== MPN domain-containing protein (OsJ_17229), Oryza sativa ==

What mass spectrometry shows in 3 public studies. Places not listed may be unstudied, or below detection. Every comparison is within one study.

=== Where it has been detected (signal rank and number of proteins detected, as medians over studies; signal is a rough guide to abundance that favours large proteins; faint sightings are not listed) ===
- leaf | #1700 of 7700 (2 studies, 1300 to 2100)
- seed | #1700 of 6000 (1 study)

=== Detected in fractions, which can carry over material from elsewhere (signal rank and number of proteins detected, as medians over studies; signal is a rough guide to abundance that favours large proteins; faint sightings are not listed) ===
- leaf, plasma membrane | #120 of 2000 (1 study)
- etiolated seedling, plasma membrane | #400 of 1500 (1 study)